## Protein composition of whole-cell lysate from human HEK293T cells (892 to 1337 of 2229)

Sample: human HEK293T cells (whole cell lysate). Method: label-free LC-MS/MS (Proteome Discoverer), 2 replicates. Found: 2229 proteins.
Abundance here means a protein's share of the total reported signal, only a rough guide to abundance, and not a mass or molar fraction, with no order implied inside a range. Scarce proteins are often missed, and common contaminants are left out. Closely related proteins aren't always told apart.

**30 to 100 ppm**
A0A096LPI6, Uncharacterized protein
A0A1B0GU03, Cathepsin D
A0A1B0GUL7, Uncharacterized protein
A0A384MDT7, Epididymis secretory sperm binding protein
A0A384MDY8, Epididymis secretory sperm binding protein
A0A384NLA0, Peptidylprolyl isomerase
A0A384P5L2, Epididymis secretory sperm binding protein
A6P4V4, Tyrosine-protein kinase receptor
A8K1E9, Mitochondrial-processing peptidase subunit beta
A8K335, Folate gamma-glutamyl hydrolase
A8K3Q9, cDNA FLJ76611, highly similar to Homo sapiens ribosomal protein L14 (RPL14), mRNA
A8K5Q1, cDNA FLJ77548, highly similar to Homo sapiens bin3, bicoid-interacting 3, homolog (Drosophila) (BCDIN3), mRNA
A8K5T7, cDNA FLJ75365, highly similar to Homo sapiens SUGT1B (SUGT1) mRNA
A8K6K7, Glycogen [starch] synthase
A8K964, cDNA FLJ75071, highly similar to Homo sapiens pinin, desmosome associated protein (PNN), mRNA
AASDHPPT, L-aminoadipate-semialdehyde dehydrogenase-phosphopantetheinyl transferase [Q9NRN7]
ABCF2-H2BE1, ATP-binding cassette, sub-family F (GCN20), member 2 [A0A090N7Y2]
ABHD10, Palmitoyl-protein thioesterase ABHD10, mitochondrial [Q9NUJ1]
ACAA1, 3-ketoacyl-CoA thiolase, peroxisomal [P09110]
ACAD9, Complex I assembly factor ACAD9, mitochondrial [Q9H845]
ACO1, Cytoplasmic aconitate hydratase [P21399]
ACTN1, Alpha-actinin-1 [P12814]
ADD1, Alpha-adducin [P35611]
AGK, Acylglycerol kinase, mitochondrial [Q53H12]
AGPS, Alkyldihydroxyacetonephosphate synthase, peroxisomal [O00116]
AKR1A1, Aldo-keto reductase family 1 member A1 [P14550]
ALDH16A1, Aldehyde dehydrogenase family 16 member A1 [Q8IZ83]
ALDH1B1, Epididymis secretory sperm binding protein [A0A384MTJ7]
ALDH1L2, 10-formyltetrahydrofolate dehydrogenase [B4DTU7]
ALDH5A1, Succinate-semialdehyde dehydrogenase [X5D299]
AMOT, Angiomotin [Q4VCS5]
ANAPC1, Anaphase-promoting complex subunit 1 [Q9H1A4]
ANP32E, Acidic leucine-rich nuclear phosphoprotein 32 family member E [Q9BTT0]
ANXA11, Annexin A11 [P50995]
ANXA7, Annexin [B2R657]
AP1B1, AP-1 complex subunit beta-1 [Q10567]
AP3B1, AP-3 complex subunit beta-1 [O00203]
APEH, Acylamino-acid-releasing enzyme [C9JIF9]
APMAP, Adipocyte plasma membrane-associated protein [Q9HDC9]
ARPC1A, Actin-related protein 2/3 complex subunit 1A [Q92747]
ATP5MF-PTCD1, cDNA FLJ56092, highly similar to Pentatricopeptide repeat protein 1 [B4DJ38]
ATP5PF, ATP synthase-coupling factor 6, mitochondrial [A8MUH2]
ATXN10, Ataxin-10 [Q9UBB4]
ATXN2L, Ataxin-2-like protein [Q8WWM7]
B2R4D5, Actin-related protein 2/3 complex subunit 3
B2R5M8, Isocitrate dehydrogenase
B2R5R5, cDNA, FLJ92583, highly similar to Homo sapiens glycogenin (GYG), mRNA
B2R6J3, cDNA, FLJ92974, highly similar to Homo sapiens methylmalonic aciduria (cobalamin deficiency) type B(MMAB), mRNA
B2R713, tRNA (guanine(27)-N(2))-dimethyltransferase
B2R739, cDNA, FLJ93269, highly similar to Homo sapiens mitochondrial ribosomal protein L15 (MRPL15), nuclear gene encoding mitochondrial protein, mRNA
B2R774, cDNA, FLJ93313, highly similar to Homo sapiens lectin, mannose-binding, 1 (LMAN1), mRNA
B2R791, cDNA, FLJ93335, highly similar to Homo sapiens PRP3 pre-mRNA processing factor 3 homolog (yeast) (PRPF3), mRNA
B2R7E8, cDNA, FLJ93412, highly similar to Homo sapiens replication protein A2, 32kDa (RPA2), mRNA
B2R8N1, cDNA, FLJ93976, highly similar to Homo sapiens COP9 homolog (COP9), mRNA
B2RB23, cDNA, FLJ95265, highly similar to Homo sapiens acetyl-Coenzyme A acyltransferase 2 (mitochondrial 3-oxoacyl-Coenzyme A thiolase) (ACAA2), nuclear gene encoding mitochondrial protein, mRNA
B2RBP3, cDNA, FLJ95615, highly similar to Homo sapiens ubiquitin-activating enzyme E1C (UBA3 homolog, yeast)(UBE1C), mRNA
B2RDE8, cDNA, FLJ96580, highly similar to Homo sapiens hepatoma-derived growth factor (high-mobility group protein 1-like) (HDGF), mRNA
B2RDF5, cDNA, FLJ96587, highly similar to Homo sapiens SUMO-1 activating enzyme subunit 2 (UBA2), mRNA
B3KM68, cDNA FLJ10398 fis, clone NT2RM4000349, highly similar to Homo sapiens basic leucine zipper and W2 domains 2 (BZW2), mRNA
B3KNC3, cDNA FLJ14222 fis, clone NT2RP3003992, highly similar to Nucleolar complex protein 2 homolog
B3KNI2, cDNA FLJ14650 fis, clone NT2RP2002185, highly similar to Ubiquilin-1
B3KWV6, Cytoplasmic FMR1-interacting protein
B4DE59, cDNA FLJ60424, highly similar to Junction plakoglobin
B4DEG7, cDNA FLJ59238, highly similar to SNW domain-containing protein 1
B4DJV9, cDNA FLJ60607, highly similar to Acyl-protein thioesterase 1
B4DLC0, cDNA FLJ58476, highly similar to Poly(rC)-binding protein 2
B4DZF2, cDNA FLJ59571, highly similar to Eukaryotic translation initiation factor 4gamma 2
B4E1U9, cDNA FLJ54776, highly similar to Cell division control protein 42 homolog
BCAT2, Branched-chain-amino-acid aminotransferase [M0QXF9]
BCCIP, BRCA2 and CDKN1A-interacting protein [Q9P287]
BLMH, Bleomycin hydrolase [Q13867]
BLVRA, Biliverdin reductase A [P53004]
BOP1, Ribosome biogenesis protein BOP1 [A8K3R2]
BPNT1, 3'(2'),5'-bisphosphate nucleotidase 1 [O95861]
BRD2, Bromodomain-containing protein 2 [A0A0G2JK44]
BUD31, Protein BUD31 homolog [P41223]
BYSL, Bystin [Q13895]
CALU, cDNA FLJ90381 fis, clone NT2RP2005035, highly similar to Calumenin [B3KQF5]
CAMK2D, Calcium/calmodulin-dependent protein kinase type II subunit delta [E9PF82]
CAPZA2, F-actin-capping protein subunit alpha-2 [P47755]
CAT, Catalase [P04040]
CCAR1, Cell division cycle and apoptosis regulator protein 1 [Q8IX12]
CCDC51, Mitochondrial potassium channel [Q96ER9]
CD81, Tetraspanin [A6NMH8]
CDC37, Hsp90 co-chaperone Cdc37 [Q16543]
CDK4, Cyclin-dependent kinase 4 [P11802]
CDV3, Protein CDV3 homolog [Q9UKY7]
CEP170, Centrosomal protein of 170 kDa [Q5SW79]
CFL2, Cofilin-2 [Q9Y281]
CGGBP1, CGG triplet repeat-binding protein 1 [Q9UFW8]
CHCHD3, MICOS complex subunit [C9JRZ6]
CHLSN, Protein cholesin [Q9BRJ6]
CHTOP, Chromatin target of PRMT1 protein [Q9Y3Y2]
CKAP5, Cytoskeleton-associated protein 5 [Q14008]
CLASP2, CLIP-associating protein 2 [E3W994]
CLN6, Ceroid-lipofuscinosis neuronal protein 6 [Q9NWW5]
CLNS1A, Methylosome subunit pICln [P54105]
CMSS1, Protein CMSS1 [Q9BQ75]
CNOT1, CCR4-NOT transcription complex subunit 1 [A5YKK6]
COLGALT1, Procollagen galactosyltransferase 1 [Q8NBJ5]
COPE, Coatomer protein complex, subunit epsilon, isoform CRA_g [M0QXB4]
COPG2, Coatomer subunit gamma-2 [Q9UBF2]
COPS4, cDNA FLJ10286 fis, clone HEMBB1001384, highly similar to COP9 signalosome complex subunit 4 [B3KM48]
COPS6, COP9 signalosome complex subunit 6 [Q7L5N1]
COPZ1, Coatomer subunit zeta-1 [F8VVA7]
CORO1B, Coronin-1B [Q9BR76]
COTL1, Coactosin-like protein [Q14019]
CPNE1, Copine-1 [B0QZ18]
CPSF7, Cleavage and polyadenylation specificity factor subunit 7 [Q8N684]
CPT2, Carnitine O-palmitoyltransferase 2, mitochondrial [A0A1B0GVF3]
CRKL, Crk-like protein [P46109]
CSDE1, Cold shock domain-containing protein E1 [O75534]
CSNK2A2, Casein kinase II subunit alpha' [P19784]
CSTF3, Cleavage stimulation factor subunit 3 [E9PLP8]
CTBP2, C-terminal-binding protein 2 [Q5SQP8]
CTNNA1, Catenin alpha-1 [P35221]
CTNNBL1, Beta-catenin-like protein 1 [A0A087WUB9]
CTNND1, Catenin delta-1 [O60716]
CTSC, Dipeptidyl peptidase 1 [P53634]
CYB5B, Cytochrome b5 type B [O43169]
DCAF13, DDB1- and CUL4-associated factor 13 [A0A087WT20]
DCP1A, DCP1 decapping enzyme-like protein A isoform 1 [A0A0S2Z5R3]
DCPS, m7GpppX diphosphatase [Q96C86]
DCXR, L-xylulose reductase [Q7Z4W1]
DDX24, ATP-dependent RNA helicase DDX24 [Q9GZR7]
DDX39A, ATP-dependent RNA helicase DDX39A [O00148]
DDX41, Probable ATP-dependent RNA helicase DDX41 [J3KNN5]
DDX47, Probable ATP-dependent RNA helicase DDX47 [Q9H0S4]
DHCR7, 7-dehydrocholesterol reductase [A0A1Y1B909]
DHX16, Pre-mRNA-splicing factor ATP-dependent RNA helicase DHX16 [O60231]
DHX57, Putative ATP-dependent RNA helicase DHX57 [Q6P158]
DKFZp667H197, RNA-binding protein 12 [Q69YJ7]
DNAJA1, DnaJ homolog subfamily A member 1 [P31689]
DNAJA3, DnaJ homolog subfamily A member 3, mitochondrial [Q96EY1]
DNAJC8, DnaJ homolog subfamily C member 8 [O75937]
DNM1L, Dynamin 1-like, isoform CRA_c [D3DUW5]
DNM2, Dynamin-2 [P50570]
DPYSL5, Dihydropyrimidinase-related protein 5 [Q9BPU6]
DRG1, Developmentally-regulated GTP-binding protein 1 [Q9Y295]
DSG2, Desmoglein-2 [Q14126]
DYNC1LI1, Cytoplasmic dynein 1 light intermediate chain 1 [Q9Y6G9]
DYNLRB1, Dynein light chain roadblock-type 1 [B1AKR6]
E5KSX8, Mitochondrial transcription factor A
EDF1, Endothelial differentiation-related factor 1 [O60869]
EEF1A2, Elongation factor 1-alpha [A0A2U3TZH3]
EEF1E1, Eukaryotic translation elongation factor 1 epsilon-1 [O43324]
EIF1, Eukaryotic translation initiation factor 1 [K7EM18]
EIF1AX, Eukaryotic translation initiation factor 1A, X-chromosomal [P47813]
EIF2A, Eukaryotic translation initiation factor 2A [Q9BY44]
EIF2B4, Translation initiation factor eIF-2B subunit delta [E7ERK9]
EIF3G, Eukaryotic translation initiation factor 3 subunit G [A8K5K5]
EIF3H, Eukaryotic translation initiation factor 3 subunit H [B3KS98]
ELAC2, Zinc phosphodiesterase ELAC protein 2 [Q9BQ52]
ELOB, Epididymis secretory sperm binding protein [A0A384MDL3]
ELOC, Elongin-C [Q15369]
EMC1, ER membrane protein complex subunit 1 [Q8N766]
EPB41, Protein 4.1 [P11171]
EPB41L2, Band 4.1-like protein 2 [O43491]
EPHX1, Epoxide hydrolase 1 [P07099]
ERP44, Endoplasmic reticulum resident protein 44 [Q9BS26]
EXOSC1, Exosome complex component CSL4 [Q9Y3B2]
EXOSC3, Exosome complex component RRP40 [Q9NQT5]
EXOSC7 [B2RDZ9]
EXOSC9, Exosome component 9 [A5PLM5]
FABP5, Fatty acid-binding protein 5 [Q01469]
FAF2, FAS-associated factor 2 [Q96CS3]
FAH, Fumarylacetoacetase [P16930]
FAM120A, Constitutive coactivator of PPAR-gamma-like protein 1 [Q9NZB2]
FAM136A, Protein FAM136A [E7EQY1]
FAM50A, Protein FAM50A [Q14320]
FAM98A, Protein FAM98A [Q8NCA5]
FAM98B, Protein FAM98B [Q52LJ0]
FARSA, Phenylalanine--tRNA ligase alpha subunit [K7ER00]
FDPS, Farnesyl pyrophosphate synthase [P14324]
FDXR, NADPH:adrenodoxin oxidoreductase, mitochondrial [A0A0A0MT64]
FIP1L1, Pre-mRNA 3'-end-processing factor FIP1 [Q6UN15]
FLII, Protein flightless-1 homolog [Q13045]
FMR1, Fragile X messenger ribonucleoprotein 1 [Q06787]
FXR2, RNA-binding protein FXR2 [P51116]
GAA, Glucosidase, alpha acid (Pompe disease, glycogen storage disease type II), isoform CRA_a [A0A024R8Q1]
GAR1, H/ACA ribonucleoprotein complex subunit 1 [Q9NY12]
GATAD2B, Transcriptional repressor p66-beta [Q8WXI9]
GET3, ATPase GET3 [O43681]
GLRX5, Glutaredoxin-related protein 5, mitochondrial [Q86SX6]
GLUL, Glutamine synthetase [A0A2R8YDT1]
GMPPA, Mannose-1-phosphate guanylyltransferase regulatory subunit alpha [Q96IJ6]
GMPPB, GDP-mannose pyrophosphorylase B, isoform CRA_a [A0A024R329]
GNAS, Guanine nucleotide-binding protein G(s) subunit alpha isoforms XLas [Q5JWF2]
GNB2, Guanine nucleotide-binding protein G(I)/G(S)/G(T) subunit beta-2 [P62879]
GORASP2, Golgi reassembly-stacking protein 2 [Q9H8Y8]
GSS, Glutathione synthetase [P48637]
H3C1, Histone H3.1 [P68431]
H3C15, Histone H3.2 [Q71DI3]
HACD3, Very-long-chain (3R)-3-hydroxyacyl-CoA dehydratase 3 [Q9P035]
HARS1, Histidine--tRNA ligase, cytoplasmic [P12081]
HDLBP, High density lipoprotein binding protein (Vigilin), isoform CRA_a [A0A024R4E5]
HEL-S-95n, Epididymis secretory sperm binding protein Li 95n [V9HW89]
HEXA, Beta-hexosaminidase [B4DVA7]
HNRPLL, Heterogeneous nuclear ribonucleoprotein L-like isoform 2 [A0A0S2Z5U3]
HSD17B12, Hydroxysteroid (17-beta) dehydrogenase 12, isoform CRA_a [D3DR22]
HSDL2, Hydroxysteroid dehydrogenase-like protein 2 [Q6YN16]
HSPA14, Heat shock 70 kDa protein 14 [Q0VDF9]
HTATSF1, 17S U2 SnRNP complex component HTATSF1 [O43719]
IDH3B, Isocitrate dehydrogenase [A0A087WZN1]
IGF2R, Cation-independent mannose-6-phosphate receptor [P11717]
ILKAP, Integrin-linked kinase-associated serine/threonine phosphatase 2C [Q9H0C8]
IMP3, U3 small nucleolar ribonucleoprotein protein IMP3 [Q9NV31]
IMPA1, Inositol-1-monophosphatase [A0A140VJL8]
INTS5, Integrator complex subunit 5 [Q6P9B9]
ISOC1, Isochorismatase domain-containing protein 1 [Q96CN7]
ISOC2, Isochorismatase domain-containing protein 2 [Q96AB3]
ITGB1, Integrin beta-1 [P05556]
JPT2, Jupiter microtubule associated homolog 2 [Q9H910]
KDM1A, Lysine-specific histone demethylase [R4GMQ1]
KIF2A, Kinesin-like protein [B0AZS5]
KIF5B, Kinesin-1 heavy chain [P33176]
KPNA3, Importin subunit alpha-4 [O00505]
KTN1, Kinectin [Q86UP2]
LACTB2, Endoribonuclease LACTB2 [Q53H82]
LARP7, La-related protein 7 [Q4G0J3]
LAS1L, Ribosomal biogenesis protein LAS1L [Q9Y4W2]
LMNB2, Lamin-B2 [Q03252]
LOC102724159/PWP2, Uncharacterized protein [A0A0B4J2E5]
LRRC40, Leucine-rich repeat-containing protein 40 [Q9H9A6]
LSM1, U6 snRNA-associated Sm-like protein LSm1 [O15116]
LSM4, U6 snRNA-associated Sm-like protein LSm4 [V9GZ56]
LSM8, U6 snRNA-associated Sm-like protein LSm8 [O95777]
LYAR, Cell growth-regulating nucleolar protein [Q9NX58]
LYPLA2, Acyl-protein thioesterase 2 [O95372]
MANF, Mesencephalic astrocyte-derived neurotrophic factor [A8K878]
MAP1B, Microtubule-associated protein 1B, isoform CRA_b [A0A024RAM4]
MAT2B, Methionine adenosyltransferase 2 subunit beta [Q9NZL9]
METAP1, Methionine aminopeptidase 1 [P53582]
MMGT1, ER membrane protein complex subunit 5 [Q8N4V1]
MMTAG2, Multiple myeloma tumor-associated protein 2 [Q9BU76]
MOGS, Mannosyl-oligosaccharide glucosidase [Q13724]
MRPL1, Large ribosomal subunit protein uL1m [Q9BYD6]
MRPL17, Large ribosomal subunit protein bL17m [Q9NRX2]
MRPL19, Large ribosomal subunit protein bL19m [P49406]
MRPL23, 39S ribosomal protein L23, mitochondrial [A8MYK1]
MRPL39, Large ribosomal subunit protein mL39 [Q9NYK5]
MRPL45, cDNA FLJ61100, highly similar to 39S ribosomal protein L45, mitochondrial [B4DEF8]
MRPL58, Large ribosomal subunit protein mL62 [Q14197]
MSH2, DNA mismatch repair protein Msh2 [P43246]
MSH6, DNA mismatch repair protein Msh6 [P52701]
MTDH, Protein LYRIC [Q86UE4]
MTX1, Metaxin-1 [Q13505]
MYG1, MYG1 exonuclease [Q9HB07]
NAA10, N-alpha-acetyltransferase 10 [P41227]
NAA50, N-alpha-acetyltransferase 50 [Q9GZZ1]
NAE1, NEDD8-activating enzyme E1 regulatory subunit [Q13564]
NCAPD2, Condensin complex subunit 1 [B3KMS0]
NCAPG, Condensin complex subunit 3 [Q9BPX3]
NCSTN, Nicastrin [Q92542]
NDUFA8, NADH dehydrogenase [ubiquinone] 1 alpha subcomplex subunit 8 [P51970]
NDUFAF3, NADH dehydrogenase [ubiquinone] 1 alpha subcomplex assembly factor 3 [Q9BU61]
NDUFB10, NADH dehydrogenase [ubiquinone] 1 beta subcomplex subunit 10 [O96000]
NDUFB4, NADH dehydrogenase [ubiquinone] 1 beta subcomplex subunit 4 [O95168]
NDUFB9, NADH dehydrogenase [ubiquinone] 1 beta subcomplex subunit 9 [E9PF49]
NDUFS5, NADH dehydrogenase [ubiquinone] iron-sulfur protein 5 [O43920]
NDUFS7, NADH dehydrogenase [ubiquinone] iron-sulfur protein 7, mitochondrial [F5GXJ1]
NDUFV2, NADH dehydrogenase [ubiquinone] flavoprotein 2, mitochondrial [E7EPT4]
NIF3L1, NIF3-like protein 1 [Q9GZT8]
NIP7, 60S ribosome subunit biogenesis protein NIP7 homolog [Q9Y221]
NIPSNAP2, Protein NipSnap homolog 2 [O75323]
NMT1, Glycylpeptide N-tetradecanoyltransferase 1 [P30419]
NOL6, Nucleolar protein 6 [Q9H6R4]
NOL7, U3 small nucleolar RNA-associated protein NOL7 [Q9UMY1]
NOMO1, Nodal modulator 1 [A0A087X117]
NRF, NF-kappaB repressing factor [A3F768]
NSA2, Ribosome biogenesis protein NSA2 homolog [O95478]
NSDHL, Sterol-4-alpha-carboxylate 3-dehydrogenase, decarboxylating [Q15738]
NUDT19, Acyl-coenzyme A diphosphatase NUDT19 [A8MXV4]
NUP107, Nuclear pore complex protein Nup107 [P57740]
NUP133, Nuclear pore complex protein Nup133 [Q8WUM0]
NUP155, Nuclear pore complex protein Nup155 [O75694]
PAFAH1B1, Platelet-activating factor acetylhydrolase IB subunit beta [P43034]
PDAP1, 28 kDa heat- and acid-stable phosphoprotein [Q13442]
PDCD10, Programmed cell death protein 10 [Q9BUL8]
PDCD6, Programmed cell death protein 6 [O75340]
PDE12, 2',5'-phosphodiesterase 12 [Q6L8Q7]
PDS5A, Sister chromatid cohesion protein PDS5 homolog A [Q29RF7]
PDXP, Chronophin [Q96GD0]
PECI, Peroxisomal D3,D2-enoyl-CoA isomerase, isoform CRA_a [A0A024QZU5]
PEPD, PEPD protein [J3K000]
PFDN6, Prefoldin subunit 6 [O15212]
PFKP, ATP-dependent 6-phosphofructokinase, platelet type [Q01813]
PFN2, Profilin [D3DNI2]
PIN4, Peptidyl-prolyl cis-trans isomerase NIMA-interacting 4 [Q9Y237]
PITPNB, Phosphatidylinositol transfer protein beta isoform [A0A0A0MSW4]
PMPCA, Mitochondrial-processing peptidase subunit alpha [Q10713]
PNPT1, Polyribonucleotide nucleotidyltransferase 1, mitochondrial [Q8TCS8]
POLD1, DNA polymerase [M0R2B7]
POLD2, DNA polymerase delta subunit 2 [A0A087WWF6]
POLR1C, DNA-directed RNA polymerases I and III subunit RPAC1 [O15160]
POLR2A, DNA-directed RNA polymerase II subunit RPB1 [P24928]
POLR2E, DNA-directed RNA polymerases I, II, and III subunit RPABC1 [P19388]
POP1, Processing of 1, ribonuclease P/MRP subunit (S. cerevisiae) [Q96F88]
PPA2, Inorganic pyrophosphatase 2, mitochondrial [Q9H2U2]
PPIH, Peptidyl-prolyl cis-trans isomerase H [O43447]
PPIL1, Peptidyl-prolyl cis-trans isomerase-like 1 [Q9Y3C6]
PPM1F, Protein phosphatase 1F [P49593]
PPME1, Protein phosphatase methylesterase 1 [Q9Y570]
PPP2R2A, Serine/threonine-protein phosphatase 2A 55 kDa regulatory subunit B alpha isoform [P63151]
PQBP1, Polyglutamine binding protein 1 isoform 2 [A0A0S2Z556]
PREP, cDNA, FLJ94921, highly similar to Homo sapiens prolyl endopeptidase (PREP), mRNA [B2RAH7]
PRKRA, Interferon-inducible double-stranded RNA-dependent protein kinase activator A [O75569]
PRPF31, U4/U6 small nuclear ribonucleoprotein Prp31 [Q8WWY3]
PRPF40A, Pre-mRNA-processing factor 40 homolog A [A0A3F2YNY6]
PRPS2, Testicular secretory protein Li 41 [A0A140VK41]
PSIP1, PC4 and SFRS1-interacting protein [O75475]
PSMD10, 26S proteasome non-ATPase regulatory subunit 10 [O75832]
PSMD12, 26S proteasome non-ATPase regulatory subunit 12 [O00232]
PSMD9, 26S proteasome non-ATPase regulatory subunit 9 [O00233]
PSME1, Proteasome activator complex subunit 1 [Q06323]
PSME2, Proteasome activator complex subunit 2 [A0A087X1Z3]
PSMF1, Proteasome inhibitor PI31 subunit [Q92530]
PSPH, Phosphoserine phosphatase, isoform CRA_b [A0A024RDL9]
PTCD3, Small ribosomal subunit protein mS39 [Q96EY7]
PTGES2, Prostaglandin E synthase 2 [Q9H7Z7]
PTPN1, Tyrosine-protein phosphatase non-receptor type 1 [P18031]
PUM1, Pumilio homolog 1 (Drosophila), isoform CRA_c [Q5T1Z8]
PYGB, Glycogen phosphorylase, brain form [P11216]
Q6TXQ4, H3L-like histone
Q86U75, Dihydropyrimidinase-like 2
Q8IUI2, MAZ protein
Q9Y3E8, CGI-150 protein
RAB14, Ras-related protein Rab-14 [P61106]
RAB3GAP2, Rab3 GTPase-activating protein non-catalytic subunit [Q9H2M9]
RAD21, Double-strand-break repair protein rad21 homolog [O60216]
RAE1, mRNA export factor [E9PQ57]
RAVER1, Ribonucleoprotein PTB-binding 1 [E9PAU2]
RBM10, Uncharacterized protein DKFZp686E2459 [Q7Z3D7]
RBM12B, RNA-binding protein 12B [B9ZVT1]
RBM15, RNA-binding protein 15 [Q96T37]
RBM17, Splicing factor 45 [Q96I25]
RBM22, Pre-mRNA-splicing factor RBM22 [Q9NW64]
RBM25, RNA-binding protein 25 [P49756]
RBM28, RNA-binding protein 28 [Q9NW13]
RBM34, RNA-binding protein 34 [P42696]
RDH11, Retinol dehydrogenase 11 [Q8TC12]
RFC2, Replication factor C 2 isoform 1 [B5BUD2]
RFC3, Replication factor C subunit 3 [P40938]
RIOX2, Ribosomal oxygenase 2 [Q8IUF8]
RNASEH2C, Ribonuclease H2 subunit C [E9PN81]
RPL26L1, Ribosomal protein uL24-like [Q9UNX3]
RPL7L1, Ribosomal protein uL30-like [Q6DKI1]
RPRD1A, Regulation of nuclear pre-mRNA domain-containing protein 1A [Q96P16]
RRM1, Ribonucleoside-diphosphate reductase large subunit [P23921]
RRP1B, Ribosomal RNA processing protein 1 homolog B [Q14684]
RRP9, U3 small nucleolar RNA-interacting protein 2 [O43818]
RTN4, Reticulon [F8W914]
SACM1L, Phosphatidylinositol-3-phosphatase SAC1 [Q9NTJ5]
SAE1, SUMO-activating enzyme subunit 1 [Q9UBE0]
SART1, U4/U6.U5 tri-snRNP-associated protein 1 [O43290]
SCAMP2, Secretory carrier-associated membrane protein [A8K769]
SCO1, Protein SCO1 homolog, mitochondrial [O75880]
SCP2, cDNA, FLJ93299, highly similar to Homo sapiens sterol carrier protein 2 (SCP2), mRNA [B2R761]
SCRIB, Protein scribble homolog [A0A0G2JPP5]
SEC13, Protein SEC13 homolog [P55735]
SEC24C, Protein transport protein Sec24C [P53992]
SEC61B, Protein transport protein Sec61 subunit beta [P60468]
SEH1L, Nucleoporin SEH1 [Q96EE3]
SEPTIN9, Septin-9 [Q9UHD8]
SF3B5, Splicing factor 3B subunit 5 [Q9BWJ5]
SF3B6, Splicing factor 3B subunit 6 [Q9Y3B4]
SFN, 14-3-3 protein sigma [P31947]
SGTA, Small glutamine-rich tetratricopeptide repeat-containing protein alpha [O43765]
SHINC3, SHINC3 [A6QKW0]
SKIC8, Superkiller complex protein 8 [Q9GZS3]
SLC25A1, Plasma membrane citrate carrier [D9HTE9]
SLC7A1, cDNA, FLJ93255, highly similar to Homo sapiens solute carrier family 7 (cationic amino acidtransporter, y+ system), member 1 (SLC7A1), mRNA [B2R728]
SNRPC, U1 small nuclear ribonucleoprotein C [P09234]
SNX12, Sorting nexin-12 [A0A087X0R6]
SNX5, SNX5 protein [Q6P5V6]
SNX6, Sorting nexin [A0A0A0MRI2]
SRP68, Signal recognition particle subunit SRP68 [Q9UHB9]
SSR1, Translocon-associated protein subunit alpha [C9IZQ1]
STT3A, Dolichyl-diphosphooligosaccharide--protein glycosyltransferase subunit STT3A [P46977]
STX12, Syntaxin-12 [Q86Y82]
SUCLA2, Succinate--CoA ligase [A0A2R8Y6Y7]
SUCLG2, Succinate--CoA ligase [GDP-forming] subunit beta, mitochondrial [Q96I99]
SUPT5H, Transcription elongation factor SPT5 [O00267]
TACO1, Translational activator of cytochrome c oxidase 1 [Q9BSH4]
TAF15, TATA-binding protein-associated factor 2N [Q92804]
TARS2, Threonine--tRNA ligase, mitochondrial [Q9BW92]
TBCB, Tubulin-folding cofactor B [Q99426]
TBCE, Tubulin-specific chaperone E [A0A2R8Y5Q8]
TFG, Protein TFG [Q92734]
THOC1, THO complex subunit 1 [A0A087WWS1]
THOC2, THO complex subunit 2 [Q8NI27]
THOC6, THO complex subunit 6 [Q86W42]
THOP1, Thimet oligopeptidase [P52888]
TIAL1, Nucleolysin TIAR [Q01085]
TIMM44, Mitochondrial import inner membrane translocase subunit TIM44 [O43615]
TIMM8A, Mitochondrial import inner membrane translocase subunit Tim8 A [O60220]
TIMM8B, Mitochondrial import inner membrane translocase subunit Tim8 B [G3XAN8]
TMED7, Transmembrane emp24 domain-containing protein 7 [Q9Y3B3]
TMED9, Transmembrane emp24 domain-containing protein 9 [Q9BVK6]
TMEM30A, Cell cycle control protein 50A [Q9NV96]
TMEM43, Transmembrane protein 43 [Q9BTV4]
TOMM34, Mitochondrial import receptor subunit TOM34 [Q15785]
TOMM5, Mitochondrial import receptor subunit TOM5 homolog [Q8N4H5]
TPP1, Tripeptidyl peptidase I, isoform CRA_a [D3DQU2]
TRAPPC3, Trafficking protein particle complex subunit [A0A087WWM0]
TRMT6, tRNA (adenine(58)-N(1))-methyltransferase non-catalytic subunit TRM6 [Q9UJA5]
TRRAP, Transformation/transcription domain-associated protein [Q9Y4A5]
TST, Thiosulfate sulfurtransferase [Q16762]
TUBA8, Tubulin alpha-8 chain [V9GZ17]
TUBG1, Tubulin gamma-1 chain [P23258]
UAP1, UDP-N-acetylhexosamine pyrophosphorylase [Q16222]
UBA6, Ubiquitin-like modifier-activating enzyme 6 [A0AVT1]
UBAP2L, Ubiquitin-associated protein 2-like [Q14157]
UBE2K, Ubiquitin-conjugating enzyme E2 K [P61086]
UBE2O, (E3-independent) E2 ubiquitin-conjugating enzyme [Q9C0C9]
UBXN1, UBX domain-containing protein 1 [Q04323]
UCHL3, Ubiquitin carboxyl-terminal hydrolase isozyme L3 [P15374]
UFL1, E3 UFM1-protein ligase 1 [O94874]
UGGT1, UDP-glucose:glycoprotein glucosyltransferase 1 [Q9NYU2]
UMPS, Uridine monophosphate synthetase isoform I [B5LY71]
UPF3B, Regulator of nonsense transcripts 3B [Q9BZI7]
USP5, Ubiquitin carboxyl-terminal hydrolase 5 [P45974]
USP9X, Ubiquitin carboxyl-terminal hydrolase 9X [Q93008]
UTP18, U3 small nucleolar RNA-associated protein 18 homolog [Q9Y5J1]
UTP4, U3 small nucleolar RNA-associated protein 4 homolog [Q969X6]
VDAC3, Non-selective voltage-gated ion channel VDAC3 [Q9Y277]
VPS29, Vacuolar protein sorting-associated protein 29 [F8VXU5]
WBP11, WW domain-binding protein 11 [Q9Y2W2]
WDR26, WD repeat-containing protein 26 [Q9H7D7]
WDR36, WD repeat-containing protein 36 [Q8NI36]
WDR46, Chromosome 6 open reading frame 11 [B0UZZ8]
WDR5, WD repeat-containing protein 5 [P61964]
WDR82, WD repeat-containing protein 82 [Q6UXN9]
XPNPEP1, Xaa-Pro aminopeptidase 1 [Q9NQW7]
YARS2, Tyrosine--tRNA ligase, mitochondrial [Q9Y2Z4]
YBX3, Y-box-binding protein 3 [P16989]
YLPM1, YLP motif-containing protein 1 [P49750]
YWHAB, 14-3-3 protein beta/alpha [B5BU24]
YWHAG, 14-3-3 protein gamma [P61981]
YWHAH, 14-3-3 protein eta [Q04917]
ZC3H11A, Zinc finger CCCH domain-containing protein 11A [O75152]
ZC3H14, Zinc finger CCCH domain-containing protein 14 [Q6PJT7]
ZNF326, DBIRD complex subunit ZNF326 [Q5BKZ1]
ZNF346, Zinc finger protein 346 [D6RJ07]
ZNF768, Zinc finger protein 768 [Q9H5H4]
ZYX, Zyxin [Q15942]